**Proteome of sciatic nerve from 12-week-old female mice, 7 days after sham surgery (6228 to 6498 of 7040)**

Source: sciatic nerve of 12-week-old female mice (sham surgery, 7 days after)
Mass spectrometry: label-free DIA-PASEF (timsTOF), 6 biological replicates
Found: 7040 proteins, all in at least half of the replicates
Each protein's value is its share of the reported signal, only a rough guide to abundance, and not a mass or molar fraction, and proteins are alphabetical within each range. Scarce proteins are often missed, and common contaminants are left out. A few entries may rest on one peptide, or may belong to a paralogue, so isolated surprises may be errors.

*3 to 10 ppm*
Symbol,Accession,Protein name
A4galt,Q67BJ4,Lactosylceramide 4-alpha-galactosyltransferase
Aasdhppt,Q9CQF6,L-aminoadipate-semialdehyde dehydrogenase-phosphopantetheinyl transferase
Abcb1b,P06795,ATP-dependent translocase ABCB1
Abcg1,Q64343,ATP-binding cassette sub-family G member 1
Abl1/Abl2,P00520,Tyrosine-protein kinase ABL1
Actmap,J3QPC3,Actin maturation protease
Adamts2,Q8C9W3,A disintegrin and metalloproteinase with thrombospondin motifs 2
Adamtsl1,Q8BLI0,ADAMTS-like protein 1
Adar,Q99MU3,Double-stranded RNA-specific adenosine deaminase
Adra2a,Q01338,Alpha-2A adrenergic receptor
Amy1,P00687,Alpha-amylase 1
Angptl1,Q640P2,Angiopoietin-related protein 1
Ankrd27,Q3UMR0,Ankyrin repeat domain-containing protein 27
Anxa8,O35640,Annexin A8
Aox2,Q5SGK3,Aldehyde oxidase 2
Ap4e1,Q80V94,AP-4 complex subunit epsilon-1
Ap5z1,Q3U829,AP-5 complex subunit zeta-1
Arhgef28,P97433,Rho guanine nucleotide exchange factor 28
Arl13b,Q640N2,ADP-ribosylation factor-like protein 13B
Atg2a,Q6P4T0,Autophagy-related protein 2 homolog A
Atp11a,P98197,Phospholipid-transporting ATPase IH
B4galnt1,Q09200,"Beta-1,4 N-acetylgalactosaminyltransferase 1"
B4galt7,Q8R087,"Beta-1,4-galactosyltransferase 7"
Bcl10,Q9Z0H7,B-cell lymphoma/leukemia 10
Bcl2,P10417,Apoptosis regulator Bcl-2
Bfar,Q8R079,Bifunctional apoptosis regulator
Bltp2,Q5SYL3,Bridge-like lipid transfer protein family member 2
Bysl,O54825,Bystin
Cbx6,Q9DBY5,Chromobox protein homolog 6
Ccdc3,Q9D6Y1,Coiled-coil domain-containing protein 3
Ccnh,Q61458,Cyclin-H
Ccr1,P51675,C-C chemokine receptor type 1
Cd300a,Q6SJQ0,CMRF35-like molecule 8
Cd99l2,Q8BIF0,CD99 antigen-like protein 2
Cep41,Q99NF3,Centrosomal protein of 41 kDa
Chn2,Q80XD1,Beta-chimaerin
Ciao2b,Q9D187,Cytosolic iron-sulfur assembly component 2B
Clic5,Q8BXK9,Chloride intracellular channel protein 5
Clmn,Q8C5W0,Calmin
Cpeb2,Q812E0,Cytoplasmic polyadenylation element-binding protein 2
Crocc,Q8CJ40,Rootletin
Csgalnact2,Q8C1F4,Chondroitin sulfate N-acetylgalactosaminyltransferase 2
Ctif,Q6PEE2,CBP80/20-dependent translation initiation factor
Ctu1,Q99J10,Cytoplasmic tRNA 2-thiolation protein 1
Cyb5r4,Q3TDX8,Cytochrome b5 reductase 4
Cyld,Q80TQ2,Ubiquitin carboxyl-terminal hydrolase CYLD
Dcp1a,Q91YD3,mRNA-decapping enzyme 1A
Ddx55,Q6ZPL9,ATP-dependent RNA helicase DDX55
Decr2,Q9WV68,"Peroxisomal 2,4-dienoyl-CoA reductase [(3E)-enoyl-CoA-producing]"
Dennd2b,Q924W7,DENN domain-containing protein 2B
Dhrs13,Q5SS80,Dehydrogenase/reductase SDR family member 13
Dnmt3a,O88508,DNA (cytosine-5)-methyltransferase 3A
Dock3,Q8CIQ7,Dedicator of cytokinesis protein 3
Dohh,Q99LN9,Deoxyhypusine hydroxylase
Dtnbp1,Q91WZ8,Dysbindin
Dusp22,Q99N11,Dual specificity protein phosphatase 22
Dvl1,P51141,Segment polarity protein dishevelled homolog DVL-1
Ehmt1,Q5DW34,Histone-lysine N-methyltransferase EHMT1
Ehmt2,Q9Z148,Histone-lysine N-methyltransferase EHMT2
Eny2,Q9JIX0,Transcription and mRNA export factor ENY2
Ep400,Q8CHI8,E1A-binding protein p400
Ercc2,O08811,General transcription and DNA repair factor IIH helicase subunit XPD
Ero1b,Q8R2E9,ERO1-like protein beta
Esf1,Q3V1V3,ESF1 homolog
Fbln7,Q501P1,Fibulin-7
Fbxl15,Q91W61,F-box/LRR-repeat protein 15
Fbxo38,Q8BMI0,F-box only protein 38
Fes,P16879,Tyrosine-protein kinase Fes/Fps
Fgd4,Q91ZT5,"FYVE, RhoGEF and PH domain-containing protein 4"
Fig4,Q91WF7,Polyphosphoinositide phosphatase
Flvcr1,B2RXV4,Choline/ethanolamine transporter FLVCR1
Foxo1,Q9R1E0,Forkhead box protein O1
Foxp1,P58462,Forkhead box protein P1
Foxred1,Q3TQB2,FAD-dependent oxidoreductase domain-containing protein 1
Gfra3,O35118,GDNF family receptor alpha-3
Glce,Q9EPS3,D-glucuronyl C5-epimerase
Gm5629,Gm5629,
Golm1,Q91XA2,Golgi membrane protein 1
Gorab,Q8BRM2,RAB6-interacting golgin
Gpn1,Q8VCE2,GPN-loop GTPase 1
Gpr180,Q8BPS4,Integral membrane protein GPR180
Gpr89,Q8BS95,Golgi pH regulator
Grid2ip,Q0QWG9,Delphilin
Gtdc1,Q8BW56,tRNA-queuosine alpha-mannosyltransferase
Gtpbp8,Q9CY28,GTP-binding protein 8
H3c1/H3c2,P68433,Histone H3.1
Haus5,Q9D786,HAUS augmin-like complex subunit 5
Hecw1,Q8K4P8,E3 ubiquitin-protein ligase HECW1
Hecw2,Q6I6G8,E3 ubiquitin-protein ligase HECW2
Hlcs,Q920N2,Biotin--protein ligase
Hmg20a,Q9DC33,High mobility group protein 20A
Hpn/Prss28/Prss29/…,O35453,Serine protease hepsin
Hscb,Q8K3A0,Iron-sulfur cluster co-chaperone protein HscB
Hspb11,Hspb11,
Ica1,P97411,Islet cell autoantigen 1
Igf2,P09535,Insulin-like growth factor 2
Igsf6,P0C6B7,Immunoglobulin superfamily member 6
Il10rb,Q61190,Interleukin-10 receptor subunit beta
Imp3,Q921Y2,U3 small nucleolar ribonucleoprotein protein IMP3
Insc,Q3HNM7,Protein inscuteable homolog
Ints10,Q8K2A7,Integrator complex subunit 10
Ints6,Q6PCM2,Integrator complex subunit 6
Iqcb1,Q8BP00,IQ calmodulin-binding motif-containing protein 1
Itga11,P61622,Integrin alpha-11
Itgax,Q9QXH4,Integrin alpha-X
Itpkc,Q7TS72,Inositol-trisphosphate 3-kinase C
Jam2,Q9JI59,Junctional adhesion molecule B
Jmjd6,Q9ERI5,Bifunctional arginine demethylase and lysyl-hydroxylase JMJD6
Jtb,O88824,Protein JTB
Khdrbs3,Q9R226,"KH domain-containing, RNA-binding, signal transduction-associated protein 3"
Klhl9,Q6ZPT1,Kelch-like protein 9
Krit1,Q6S5J6,Krev interaction trapped protein 1
Lef1/Tcf7/Tcf7l1/…,P27782,Lymphoid enhancer-binding factor 1
Lmod1,Q8BVA4,Leiomodin-1
Lrp4,Q8VI56,Low-density lipoprotein receptor-related protein 4
Lrrc20,Q8CI70,Leucine-rich repeat-containing protein 20
Ly6e,Q64253,Lymphocyte antigen 6E
Macrod2,Q3UYG8,ADP-ribose glycohydrolase MACROD2
Malt1,Q2TBA3,Mucosa-associated lymphoid tissue lymphoma translocation protein 1 homolog
Map2k5,Q9WVS7,Dual specificity mitogen-activated protein kinase kinase 5
Map3k11,Q80XI6,Mitogen-activated protein kinase kinase kinase 11
Mapk11,Q9WUI1,Mitogen-activated protein kinase 11
Mapk7,Q9WVS8,Mitogen-activated protein kinase 7
Mapk8,Q91Y86,Mitogen-activated protein kinase 8
Mast2,Q60592,Microtubule-associated serine/threonine-protein kinase 2
Mbnl2,Q8C181,Muscleblind-like protein 2
Med23,Q80YQ2,Mediator of RNA polymerase II transcription subunit 23
Med25,Q8VCB2,Mediator of RNA polymerase II transcription subunit 25
Med30,Q9CQI9,Mediator of RNA polymerase II transcription subunit 30
Med4,Q9CQA5,Mediator of RNA polymerase II transcription subunit 4
Men1,O88559,Menin
Mid1,O70583,E3 ubiquitin-protein ligase Midline-1
Mier1,Q5UAK0,Mesoderm induction early response protein 1
Miga2,Q8BK03,Mitoguardin 2
Mocs1,Q5RKZ7,Molybdenum cofactor biosynthesis protein 1
Mpo,P11247,Myeloperoxidase
Mpv17,P19258,Mitochondrial inner membrane protein Mpv17
Mrpl10,Q3TBW2,Large ribosomal subunit protein uL10m
Mrpl17,Q9D8P4,Large ribosomal subunit protein bL17m
Mrpl20,Q9CQL4,Large ribosomal subunit protein bL20m
Mrps18a,Q99N85,Large ribosomal subunit protein mL66
Mrtfa,Q8K4J6,Myocardin-related transcription factor A
Msr1,P30204,Macrophage scavenger receptor types I and II
Mtss2,Q6P9S0,Protein MTSS 2
Myzap,Q3UIJ9,Myocardial zonula adherens protein
Nacc1,Q7TSZ8,Nucleus accumbens-associated protein 1
Nbn,Q9R207,Nibrin
Ndst1,Q3UHN9,Bifunctional heparan sulfate N-deacetylase/N-sulfotransferase 1
Nectin1,Q9JKF6,Nectin-1
Nek3,Q9R0A5,Serine/threonine-protein kinase Nek3
Nfat5,Q9WV30,Nuclear factor of activated T-cells 5
Nme4,Q9WV84,"Nucleoside diphosphate kinase, mitochondrial"
Nnmt,O55239,Nicotinamide N-methyltransferase
Nol10,Q5RJG1,Nucleolar protein 10
Nol6,Q8R5K4,Nucleolar protein 6
Nop53,Q8BK35,Ribosome biogenesis protein NOP53
Npm3,Q9CPP0,Nucleoplasmin-3
Nsmaf,O35242,Protein FAN
Ntng1,Q8R4G0,Netrin-G1
Ntrk2,P15209,BDNF/NT-3 growth factors receptor
Nudt18,Q3U2V3,8-oxo-dGDP phosphatase NUDT18
Nudt19,P11930,Acyl-coenzyme A diphosphatase NUDT19
Nudt7,Q99P30,Peroxisomal coenzyme A diphosphatase NUDT7
Nxt2,Q3UNA4,NTF2-related export protein 2
Padi3/Padi4,Q9Z184,Protein-arginine deiminase type-3
Pars2,Q8CFI5,"Probable proline--tRNA ligase, mitochondrial"
Pex12,Q8VC48,Peroxisome assembly protein 12
Phkg2,Q9DB30,"Phosphorylase b kinase gamma catalytic chain, liver/testis isoform"
Phyhd1,Q9DB26,Phytanoyl-CoA dioxygenase domain-containing protein 1
Phykpl,Q8R1K4,5-phosphohydroxy-L-lysine phospho-lyase
Pigu,Q8K358,GPI-anchor transamidase component PIGU
Pip4p2,Q9CZX7,"Type 2 phosphatidylinositol 4,5-bisphosphate 4-phosphatase"
Pip5k1a,P70182,Phosphatidylinositol 4-phosphate 5-kinase type-1 alpha
Plxna3,P70208,Plexin-A3
Polr1d,P97304,DNA-directed RNA polymerases I and III subunit RPAC2
Polr2j,O08740,DNA-directed RNA polymerase II subunit RPB11
Ppcdc,Q8BZB2,Phosphopantothenoylcysteine decarboxylase
Ppp1r10,Q80W00,Serine/threonine-protein phosphatase 1 regulatory subunit 10
Ppp1r14b,Q62084,Protein phosphatase 1 regulatory subunit 14B
Prex2,Q3LAC4,"Phosphatidylinositol 3,4,5-trisphosphate-dependent Rac exchanger 2 protein"
Prim1,P20664,DNA primase small subunit
Pstpip1,P97814,Proline-serine-threonine phosphatase-interacting protein 1
Ptpn14/Ptpn21,Q62130,Tyrosine-protein phosphatase non-receptor type 14
R3hdm2,Q80TM6,R3H domain-containing protein 2
Rbbp6,P97868,E3 ubiquitin-protein ligase RBBP6
Rbm4/Rbm4b,Q8C7Q4,RNA-binding protein 4
Rcl1,Q9JJT0,RNA 3'-terminal phosphate cyclase-like protein
Reln,Q60841,Reelin
Retreg1,Q8VE91,Reticulophagy regulator 1
Retsat,Q64FW2,"All-trans-retinol 13,14-reductase"
Ric8b,Q80XE1,Chaperone Ric-8B
Rictor,Q6QI06,Rapamycin-insensitive companion of mTOR
Rims3,Q80U57,Regulating synaptic membrane exocytosis protein 3
Riok3,Q9DBU3,Serine/threonine-protein kinase RIO3
Rnaseh2c,Q9CQ18,Ribonuclease H2 subunit C
Rnf13,O54965,E3 ubiquitin-protein ligase RNF13
Rpain,Q9CWY9,RPA-interacting protein
Rpp38,Q80UU2,Ribonuclease P protein subunit p38
Rtp4,Q9ER80,Receptor-transporting protein 4
Rxra,P28700,Retinoic acid receptor RXR-alpha
S1pr3,Q9Z0U9,Sphingosine 1-phosphate receptor 3
Samd4b,Q80XS6,Protein Smaug homolog 2
Sap30l,Q5SQF8,Histone deacetylase complex subunit SAP30L
Scaf1,Q5U4C3,"Splicing factor, arginine/serine-rich 19"
Scoc,Q78YZ6,Short coiled-coil protein
Sdc1,P18828,Syndecan-1
Sdhaf1,Q3U276,"Succinate dehydrogenase assembly factor 1, mitochondrial"
Sec14l1,A8Y5H7,SEC14-like protein 1
Sec61a2,Q9JLR1,Protein transport protein Sec61 subunit alpha isoform 2
Serpini1,O35684,Neuroserpin
Sesn1,P58006,Sestrin-1
Sh3bp4,Q921I6,SH3 domain-binding protein 4
Sirt3,Q8R104,NAD-dependent protein deacetylase sirtuin-3
Slc25a33/Slc25a36,Q3TZX3,Solute carrier family 25 member 33
Slc35b1,P97858,Solute carrier family 35 member B1
Slc38a7,Q8BWH0,Sodium-coupled neutral amino acid transporter 7
Slc39a11,Q8BWY7,Zinc transporter ZIP11
Slc4a10/Slc4a7/Slc4a8,Q5DTL9,Sodium-driven chloride bicarbonate exchanger
Slirp,Q9D8T7,"SRA stem-loop-interacting RNA-binding protein, mitochondrial"
Smcr8,Q3UMB5,Guanine nucleotide exchange protein SMCR8
Smpd1,Q04519,Sphingomyelin phosphodiesterase
Snupn,Q80W37,Snurportin-1
Snx29,Q9D3S3,Sorting nexin-29
Sp2,Q9D2H6,Transcription factor Sp2
Spata5,Spata5,
Spint1,Q9R097,Kunitz-type protease inhibitor 1
Spred1,Q924S8,"Sprouty-related, EVH1 domain-containing protein 1"
St3gal1,P54751,"CMP-N-acetylneuraminate-beta-galactosamide-alpha-2,3-sialyltransferase 1"
St3gal2,Q11204,"CMP-N-acetylneuraminate-beta-galactosamide-alpha-2,3-sialyltransferase 2"
St3gal4,Q91Y74,"CMP-N-acetylneuraminate-beta-galactosamide-alpha-2,3-sialyltransferase 4"
Stk19,Stk19,
Synj2,Q9D2G5,Synaptojanin-2
Tab3,Q571K4,TGF-beta-activated kinase 1 and MAP3K7-binding protein 3
Tead1,P30051,Transcriptional enhancer factor TEF-1
Tenm3,Q9WTS6,Teneurin-3
Tfe3,Q64092,Transcription factor E3
Tfeb,Q9R210,Transcription factor EB
Tgfb3,P17125,Transforming growth factor beta-3 proprotein
Thoc3,Q8VE80,THO complex subunit 3
Tifa,Q793I8,TRAF-interacting protein with FHA domain-containing protein A
Tlr7,P58681,Toll-like receptor 7
Tlr9,Q9EQU3,Toll-like receptor 9
Tm6sf1,P58749,Transmembrane 6 superfamily member 1
Tmem229a,B9EJI9,Transmembrane protein 229A
Tmem40,Q4FJU9,Transmembrane protein 40
Tnfaip2,Q61333,Tumor necrosis factor alpha-induced protein 2
Tnrc6b,Q8BKI2,Trinucleotide repeat-containing gene 6B protein
Tor2a,Tor2a,
Traf6,P70196,TNF receptor-associated factor 6
Traf7,Q922B6,E3 ubiquitin-protein ligase TRAF7
Trip13,Q3UA06,Pachytene checkpoint protein 2 homolog
Trp53i11,Q4QQM4,Tumor protein p53-inducible protein 11
Trpv1,Q704Y3,Transient receptor potential cation channel subfamily V member 1
Tsc1,Q9EP53,Hamartin
Tspan31,Q9CQ88,Tetraspanin-31
Ttc33,Q9D6K7,Tetratricopeptide repeat protein 33
Ttc4,Q8R3H9,Tetratricopeptide repeat protein 4
Txnip,Q8BG60,Thioredoxin-interacting protein
Tyk2,Q9R117,Non-receptor tyrosine-protein kinase TYK2
Tyw5,A2RSX7,tRNA wybutosine-synthesizing protein 5
Uck2,Q99PM9,Uridine-cytidine kinase 2
Unc13d,B2RUP2,Protein unc-13 homolog D
Uxs1,Q91XL3,UDP-glucuronic acid decarboxylase 1
Vgf,Q0VGU4,Neurosecretory protein VGF
Wdr59,Q8C0M0,GATOR2 complex protein WDR59
Wipf2,Q6PEV3,WAS/WASL-interacting protein family member 2
Wnt2b,O70283,Protein Wnt-2b
Wtap,Q9ER69,Pre-mRNA-splicing regulator WTAP
Zer1,Q80ZJ6,Protein zer-1 homolog
Zhx2,Q8C0C0,Zinc fingers and homeoboxes protein 2
Zng1,Q8VEH6,Zinc-regulated GTPase metalloprotein activator 1